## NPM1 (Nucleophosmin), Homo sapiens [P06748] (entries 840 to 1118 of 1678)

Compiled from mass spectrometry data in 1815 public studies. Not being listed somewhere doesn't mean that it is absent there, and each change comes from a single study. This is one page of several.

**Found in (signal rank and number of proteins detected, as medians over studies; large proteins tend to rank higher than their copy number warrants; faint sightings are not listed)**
olfactory bulb  #590 of 3000 (2 studies, 470 to 710)
right atrial appendage  #670 of 3900 (1 study)
dental pulp  #320 of 870 (1 study)
iris  #580 of 2800 (1 study)
gastric tumor stroma  #430 of 1500 (1 study)
infrarenal aorta  #540 of 2300 (1 study)
sural nerve  #340 of 920 (1 study)
skeletal muscle fibers  #500 of 2000 (7 studies, 360 to 980)
meningioma  #370 of 1100 (3 studies, 120 to 640)
SW1710 cells  #570 of 2500 (1 study)
amygdala  #470 of 1700 (1 study)
feces  #280 of 610 (1 study)
buccal epithelial cells  #250 of 440 (1 study)
fibroblastic foci  #530 of 2000 (2 studies, 360 to 690)
cerebellar cortex  #400 of 1100 (2 studies, 350 to 450)
leukocytes  #350 of 880 (1 study)
glioblastoma tumor  #670 of 3100 (1 study)
anus  #610 of 2600 (1 study)
lung fibroblasts on scaffold  #240 of 390 (1 study)
CHP-212 cells  #540 of 1900 (1 study)
honeycomb cyst airway  #730 of 3500 (1 study)
skin dermal-epidermal junction  #380 of 920 (1 study)
carotid atherosclerotic plaque  #690 of 3000 (2 studies, 610 to 770)
dorsal subventricular zone  #350 of 770 (1 study)
rectal cancer  #800 of 4000 (1 study)
seminal vesicle  #560 of 1800 (1 study)
type 1 skeletal muscle fibers  #590 of 1900 (1 study)
dermal interstitial fluid  #490 of 1300 (1 study)
cervix  #290 of 460 (1 study)
inner annulus fibrosus  #430 of 970 (1 study)
meninges  #730 of 2800 (2 studies, 640 to 820)
alveoli  #520 of 1400 (1 study)
white matter  #620 of 2000 (6 studies, 340 to 1400)
lung alveoli  #580 of 1700 (1 study)
carotid artery  #660 of 2200 (1 study)
NP/inner annulus fibrosus  #450 of 990 (1 study)
frontal cortex  #840 of 3500 (6 studies, 340 to 1400)
ocular surface  #570 of 1600 (1 study)
subplate  #410 of 830 (1 study)
pancreatic tumor stroma  #630 of 1900 (1 study)
mature scar  #550 of 1400 (1 study)
differentiated neurons  #830 of 3200 (1 study)
type 2 skeletal muscle fibers  #650 of 1900 (1 study)
inner limiting membrane  #390 of 670 (1 study)
gingival crevicular fluid (Homo sapiens with microbial community)  #740 of 2500 (1 study)
spinal cord  #430 of 820 (1 study)
appendix  #670 of 2000 (1 study)
skeletal muscle  #690 of 2100 (17 studies, middle half 560 to 920)
anterior lens capsule  #1100 of 5500 (1 study)
small airway  #780 of 2600 (1 study)
intestine  #750 of 2400 (2 studies, 130 to 1400)
gingival crevicular fluid  #460 of 880 (1 study)
heart left ventricle  #890 of 3100 (5 studies, 670 to 990)
vestibular schwannoma  #370 of 530 (1 study)
soleus muscle  #1200 of 4700 (2 studies, 650 to 1700)
follicular fluid  #550 of 980 (1 study)
bronchoalveolar lavage fluid  #760 of 1900 (4 studies, 280 to 1100)
temporal cortex  #1200 of 4800 (2 studies, 880 to 1600)
mural thrombus  #740 of 1700 (1 study)
tubulointerstitium  #640 of 1300 (1 study)
saliva (microbial community with Homo sapiens)  #600 of 1100 (1 study)
trigeminal ganglion  #860 of 2300 (1 study)
mammary xenograft tumor (Homo sapiens with Mus musculus)  #1700 of 8100 (1 study)
temporal artery  #1300 of 4200 (1 study)
sperm  #1400 of 5000 (5 studies, 440 to 2200)
intervertebral disc (Homo sapiens with Mycobacterium tuberculosis)  #730 of 1400 (1 study)
prefrontal cortex  #800 of 1600 (3 studies, 400 to 810)
oocytes  #880 of 1900 (1 study)
temporal lobe  #1200 of 3800 (1 study)
brainstem  #1300 of 4000 (1 study)
epithelium overlying fibroblastic foci  #1100 of 2500 (1 study)
parietal cortex  #1300 of 3700 (1 study)
lung airway cells  #810 of 1500 (1 study)
feces (microbial community with Homo sapiens)  #850 of 1600 (2 studies, 64 to 1600)
bile  #970 of 2000 (2 studies, 770 to 1200)
medulla oblongata  #1200 of 2900 (1 study)
surgical drain fluid  #890 of 1700 (1 study)
left ventricle myocardium  #940 of 1800 (2 studies, 480 to 1400)
intervertebral disc  #830 of 1400 (1 study)
tear fluid  #1200 of 3000 (5 studies, 390 to 1400)
heart  #1400 of 3500 (4 studies, 310 to 1400)
occipital cortex  #1500 of 3800 (1 study)
occipital artery  #1500 of 4200 (1 study)
lymph node perfusate  #980 of 1500 (1 study)
drain fluid  #990 of 1500 (1 study)
substantia nigra  #1800 of 4800 (3 studies, 690 to 2200)
urine  #1300 of 2300 (2 studies, 940 to 1600)
aortic valve  #1700 of 3800 (1 study)
right ventricle myocardium  #1500 of 2600 (1 study)
low-grade serous ovarian cancer cells  #1800 of 3400 (1 study)
entorhinal cortex  #2200 of 4800 (1 study)
CA1 region of hippocampus  #2600 of 5300 (1 study)
perirhinal cortex  #2700 of 4900 (1 study)

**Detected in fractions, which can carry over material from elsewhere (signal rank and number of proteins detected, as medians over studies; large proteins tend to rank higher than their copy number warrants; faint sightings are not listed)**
Huh7 cells, polysomes (Homo sapiens with Poliovirus)  #1 of 990 (1 study)
HEK293 cells, nucleoplasm  #2 of 3700 (2 studies, 1 to 3)
BEAS-2B cells, nucleus  #2 of 3600 (1 study)
Huh7 cells, polysomes (Homo sapiens with Dengue virus)  #1 of 880 (1 study)
NGP cells, plasma membrane  #3 of 5500 (1 study)
HEK293T cells, microsomes  #4 of 6400 (1 study)
HAP1 cells, nucleus  #3 of 2400 (1 study)
HEK293 cells, chromatin  #6 of 4500 (1 study)
Huh7 cells, polysomes  #3 of 990 (1 study)
KBM-7 cells, chromatin  #7 of 3200 (1 study)
Huh7 cells, polysomes (Homo sapiens with Zika virus)  #4 of 960 (1 study)
Jurkat cells, nucleus  #7 of 1900 (1 study)
HEK293 cells, Sarkosyl-soluble fraction  #10 of 3300 (1 study)
MDA-MB-231 cells, nucleus  #12 of 4600 (1 study)
foreskin fibroblasts, nucleus  #13 of 4500 (1 study)
U2OS cells, nucleus  #10 of 2300 (2 studies, 9 to 10)
HEK293 cells, nucleus  #7 of 1200 (1 study)
REH cells, nucleus  #8 of 1400 (1 study)
HL-60 cells, SMA-resistant membranes  #8 of 1400 (1 study)
16HBE14o- cells, microvesicles  #14 of 3800 (1 study)
HT-1197 cells, amyloid fraction  #9 of 1500 (1 study)
MIA PaCa-2 cells, culture medium  #12 of 2500 (3 studies, 10 to 46)
U2OS cells, microtubule-enriched residue  #13 of 2800 (1 study)
IMR-5 cells, plasma membrane  #17 of 4500 (1 study)
A549 cells, nucleus  #10 of 1500 (1 study)
SU-DHL-5 cells, chromatin  #15 of 3400 (1 study)
rhabdomyosarcoma cells, membranes  #18 of 4500 (1 study)
HCT116 cells, nucleus  #15 of 3100 (4 studies, 6 to 30)
KG-1a cells, SMA-resistant membranes  #14 of 2700 (1 study)
MDA-MB-231 cells, membranes  #18 of 4300 (1 study)
MDS-L cells, nucleus  #14 of 2400 (1 study)
HCT116 cells, nucleoli  #9 of 970 (1 study)
MIA PaCa-2 cells, membranes  #14 of 2300 (1 study)
coronary artery endothelial cells, nucleus  #10 of 1200 (1 study)
breast cancer cell lines, culture medium  #12 of 1500 (1 study)
naive pluripotent stem cells, chromatin  #26 of 5600 (1 study)
engineered vascular tissue, soluble extract  #32 of 8100 (1 study)
Kelly cells, plasma membrane  #21 of 3400 (1 study)
fibroblasts, nucleus  #30 of 6600 (1 study)
fibroblasts, nucleus (Homo sapiens with Murine respirovirus)  #31 of 6600 (1 study)
H1299 cells, nuclear inclusions  #22 of 3300 (1 study)
PC-3 cells, membranes  #28 of 4600 (1 study)
MT-2 cells, culture medium (Homo sapiens with human T-lymphotropic virus 1)  #13 of 830 (1 study)
breast cancer bone metastatic cells, Dact1 condensates  #15 of 1100 (1 study)
pancreatic ductal adenocarcinoma cells, secretome  #26 of 3100 (1 study)
colorectal cancer cell lines, culture medium  #31 of 4100 (1 study)
OE21 cells, culture medium  #17 of 1200 (1 study)
RPE1 cells, DNA-protein cross-links  #23 of 2200 (1 study)
NLF cells, plasma membrane  #33 of 4300 (1 study)
K562 cells, SMA-resistant membranes  #15 of 710 (1 study)
U-87 MG cells, histones  #10 of 320 (1 study)
HEK293T cells, virus-like particles  #7 of 150 (1 study)
HEK293F cells, nucleus  #42 of 5100 (1 study)
HEK293 cells, cytosol  #28 of 2200 (2 studies, 26 to 29)
lung cancer cell lines, culture medium  #40 of 4100 (1 study)
T-47D cells, extracellular vesicles  #17 of 690 (1 study)
16HBE14o- cells, microvesicles (Homo sapiens with Mycobacteroides abscessus)  #44 of 4500 (1 study)
MEG-01 cells, secretome  #32 of 2300 (1 study)
HEK293T cells, gel filtration complex fractions  #27 of 1500 (1 study)
HEK293 cells, extracellular vesicles  #20 of 770 (1 study)
RKO cells, culture medium  #35 of 2200 (1 study)
HUVEC, extracellular matrix deposit  #32 of 1700 (1 study)
BEAS-2B cells, cytoplasm  #50 of 3800 (1 study)
JEG-3 cells, extracellular vesicles  #34 of 1600 (1 study)
JEG-3 cells, extracellular vesicles (Homo sapiens with Zika virus)  #34 of 1600 (1 study)
HEK293T cells, SDS-insoluble fraction  #14 of 280 (1 study)
umbilical vein endothelial cells, mitochondria (Homo sapiens with Acinetobacter baumannii)  #43 of 2600 (1 study)
brain microvascular endothelial cells, extracellular vesicles (Homo sapiens with Escherichia coli)  #30 of 1200 (1 study)
NBL-S cells, plasma membrane  #62 of 4800 (1 study)
MDA-MB-231 cells, cytosol  #59 of 4200 (1 study)
neuroblastoma tumoroids, culture medium  #32 of 1200 (1 study)
NALM-6 cells, SMA-resistant membranes  #22 of 580 (1 study)
U2OS cells, chromatin  #56 of 3600 (2 studies, 27 to 86)
BxPC-3 cells, culture medium  #48 of 2600 (1 study)
HCT116 cells, membranes  #53 of 3100 (2 studies, 11 to 95)
tumoroids, culture medium  #27 of 760 (1 study)
Huh7 cells, nucleus  #65 of 4200 (1 study)
kidney organoids, cellular fraction  #64 of 4100 (1 study)
SW480 cells, culture medium  #62 of 3700 (2 studies, 38 to 85)
iPSC-derived motor neurons, synaptosomes  #59 of 3300 (1 study)
HepG2 cells, culture medium  #35 of 1100 (1 study)
engineered vascular tissue, ECM-enriched extract (guanidine)  #93 of 7800 (1 study)
SK-N-BE(2)-C cells, plasma membrane  #75 of 4900 (1 study)
induced pluripotent stem cells, culture medium  #43 of 1600 (1 study)
1411H cells, culture medium  #36 of 990 (1 study)
pancreatic cancer cell lines, nucleus  #61 of 2800 (1 study)
IMR-90 cells, insoluble fraction  #100 of 7300 (1 study)
U2OS cells, SDS-insoluble fraction  #38 of 1000 (1 study)
KM12L4a cells, culture medium  #64 of 2700 (1 study)
K562 cells, NP-40-soluble fraction  #90 of 5400 (1 study)
Man-13 embryonic stem cells, culture medium  #59 of 2300 (1 study)
LS1034 cells, culture medium  #93 of 5700 (1 study)
KE-37 cells, centrosomes  #69 of 3000 (1 study)
THP-1 cells, culture medium  #56 of 2000 (1 study)
activated naive B cells, nucleus  #12 of 86 (1 study)
umbilical vein endothelial cells, mitochondria  #71 of 2900 (1 study)
RPE1 cells, chromatin  #93 of 4600 (1 study)
HEK293F cells, cytoplasm  #100 of 5700 (1 study)
SK-N-AS cells, plasma membrane  #92 of 4400 (1 study)
HEK293T cells, FUS droplets  #68 of 2400 (1 study)
HL-60 cells, nucleus  #56 of 1600 (2 studies, 27 to 85)
AMO-1 cells, cell surface  #73 of 2600 (3 studies, 58 to 110)
pancreatic stellate cells, culture medium  #66 of 2100 (1 study)
U937 cells, culture medium  #66 of 2100 (1 study)
H1299 cells, extracellular vesicles  #38 of 640 (1 study)
pancreatic cancer stem cells, culture medium  #56 of 1400 (1 study)
lung fibroblasts, extracellular matrix  #44 of 850 (1 study)
cerebral organoids, extracellular vesicles  #54 of 1300 (1 study)
prostate cancer cells, culture medium  #91 of 3600 (2 studies, 43 to 140)
LoVo cells, extracellular vesicles  #68 of 2000 (1 study)
LNCaP cells, extracellular vesicles  #96 of 3800 (1 study)
OMM2.5 cells, extracellular vesicles  #62 of 1600 (1 study)
KU812 cells, RNA-binding proteome  #58 of 1400 (1 study)
RPMI 8226 cells, cell surface  #85 of 2900 (2 studies, 64 to 110)
C-33 A cells, cytoplasm  #76 of 2300 (1 study)
U2OS cells, mitochondria-enriched membranes  #99 of 3900 (1 study)
3D bone model, culture medium  #76 of 2300 (1 study)
N/TERT keratinocytes, cell surface  #85 of 2800 (1 study)
Jurkat cells, SMA-resistant membranes  #62 of 1500 (1 study)
HCT116 cells, culture medium  #80 of 2400 (2 studies, 75 to 84)
HCC4018 cells, culture medium  #63 of 1500 (1 study)
MCF-7 cells, extracellular vesicles  #75 of 2000 (4 studies, 13 to 240)
NB-EBC1 cells, plasma membrane  #120 of 5000 (1 study)
HCC4006 cells, culture medium  #49 of 850 (1 study)
NCCIT cells, membranes  #98 of 3400 (1 study)
WI-26 fibroblasts, culture medium  #75 of 2000 (1 study)
BLaER1 cells, chromatin  #120 of 4800 (1 study)
iPSC-derived cardiac fibroblast matrix, decellularized extracellular matrix  #130 of 5700 (1 study)
glioblastoma cells, mitochondria-associated membranes  #150 of 7500 (1 study)
cancer-associated fibroblasts, culture medium  #110 of 4100 (1 study)
H522 cells, culture medium  #64 of 1300 (1 study)
THP-1 macrophages, culture medium  #57 of 970 (3 studies, 10 to 64)
SH-SY5Y cells, plasma membrane  #120 of 4600 (1 study)
K562 cells, lysosomes  #120 of 3700 (1 study)
pancreatic cancer cells, culture medium  #72 of 1300 (1 study)
Huh7 cells, culture medium  #75 of 1400 (1 study)
HD-MB03 cells, nucleus  #96 of 2200 (1 study)
MDA-MB-231 cells, sheddome supernatant  #94 of 2100 (1 study)
fetal cortex cerebroids, cellular CHAPS-soluble fraction  #110 of 2700 (1 study)
SW480 cells, extracellular vesicles  #94 of 2000 (1 study)
HEK293 cells, soluble fraction  #140 of 4300 (1 study)
endothelial cell-pericyte junctions, cell-cell junctions  #53 of 630 (1 study)
L363 cells, cell surface  #120 of 3000 (1 study)
COLO 205 cells, culture medium  #100 of 2200 (1 study)
myoblasts, membranes  #120 of 3000 (1 study)
Huh7 cells, cytoplasm  #170 of 5700 (1 study)
H2228 cells, culture medium  #80 of 1300 (1 study)
vascular smooth muscle cells, extracellular vesicles  #140 of 3900 (1 study)
ARH-77 cells, cell surface  #110 of 2500 (1 study)
LoVo cells, culture medium  #100 of 2100 (1 study)
HS-5 cells, culture medium  #98 of 1900 (1 study)
PANC-1 cells, culture medium  #91 of 1600 (3 studies, 22 to 260)
Caco-2 cells, culture medium  #110 of 2100 (2 studies, 45 to 170)
virions (Zaire ebolavirus with Homo sapiens)  #140 of 3300 (1 study)
H1975 cells, culture medium  #71 of 920 (2 studies, 62 to 80)
HEK293F cells, cytosol  #130 of 2900 (1 study)
ASC52telo cells, extracellular vesicles  #140 of 3700 (1 study)
endothelial cells, extracellular vesicles  #79 of 1100 (1 study)
pancreatic cancer cell lines, culture medium  #130 of 2900 (2 studies, 12 to 250)
neuroblastoma xenograft, plasma membrane  #160 of 4300 (1 study)
myeloma plasma cells, cell surface  #110 of 2000 (1 study)
SH-SY5Y cells, extracellular neuromelanin-like granules  #110 of 1900 (1 study)
kidney organoids, extracellular matrix  #150 of 3500 (1 study)
RS4;11 cells, cell surface  #130 of 2600 (1 study)
MM.1S cells, cell surface  #140 of 2900 (1 study)
16HBE14o- cells, extracellular vesicles  #74 of 830 (1 study)
adipose-derived mesenchymal stromal cells, culture medium  #160 of 3700 (2 studies, 130 to 190)
MDA-MB-468 cells, culture medium  #130 of 2400 (1 study)
Expi293F cells, extracellular vesicles  #140 of 2900 (1 study)
MCF7 cells, cytosol  #75 of 810 (1 study)
HCC4011 cells, culture medium  #77 of 850 (1 study)
iPSC-derived cardiomyocytes, culture medium  #100 of 1500 (1 study)
SiHa cells, cytoplasm  #120 of 2200 (1 study)
SUIT-2 cells, culture medium  #120 of 1900 (1 study)
MCF7 cells, nucleus  #84 of 980 (1 study)
brain microvascular endothelial cells, culture medium  #110 of 1700 (1 study)
SUP-B15 cells, cell surface  #130 of 2300 (1 study)
A549 cells, cytosol  #42 of 240 (1 study)
SH-SY5Y cells, cell surface  #130 of 2300 (1 study)
HAP1 cells, mitochondria  #150 of 2700 (1 study)
HEK293 cells, exported nanoparticle-condensate complexes  #140 of 2500 (1 study)
BV-173 cells, cell surface  #140 of 2500 (1 study)
foreskin fibroblasts, cytoplasm  #220 of 5900 (1 study)
endothelial cells, soluble fraction  #68 of 530 (1 study)
fetal cortex cerebroids, soluble ECM fraction  #160 of 2800 (1 study)
HBEC34-KT cells, culture medium  #110 of 1400 (1 study)